## Proteins co-purifying with HA-tagged SPOCD1 lacking its TFIISM domain in mouse embryonic stem cells

SPOCD1 contains a TFIIS middle (TFIISM) domain, through which it binds the nuclear pore basket protein TPR, and a C-terminal SPOC domain. Here an HA-tagged SPOCD1 missing the TFIISM domain was stably expressed in E14Tg2a mouse embryonic stem cells. It was then pulled down with anti-HA beads and compared with control cells lacking the tagged protein.

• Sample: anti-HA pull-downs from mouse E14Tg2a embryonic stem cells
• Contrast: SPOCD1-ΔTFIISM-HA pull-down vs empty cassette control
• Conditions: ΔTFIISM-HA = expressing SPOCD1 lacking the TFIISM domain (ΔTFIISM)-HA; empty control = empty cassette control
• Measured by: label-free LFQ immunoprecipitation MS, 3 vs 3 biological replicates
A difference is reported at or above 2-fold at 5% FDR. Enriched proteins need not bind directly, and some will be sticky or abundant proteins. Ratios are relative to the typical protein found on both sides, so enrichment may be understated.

Of 2105 proteins tested, 2 were enriched.

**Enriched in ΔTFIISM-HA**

| Gene | Protein name | Fold change | Consistent replicates |
| --- | --- | --- | --- |
| Spin1 | Spindlin-1 | 29x | 3/3 |

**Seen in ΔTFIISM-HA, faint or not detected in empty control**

| Symbol | Description | Replicates detected |
| --- | --- | --- |
| Spocd1 | SPOC domain-containing protein 1 | 3/3 |

SPIN1 still co-purifies strongly with SPOCD1 lacking the TFIISM domain, so this interaction does not depend on that domain. Expression in embryonic stem cells is ectopic.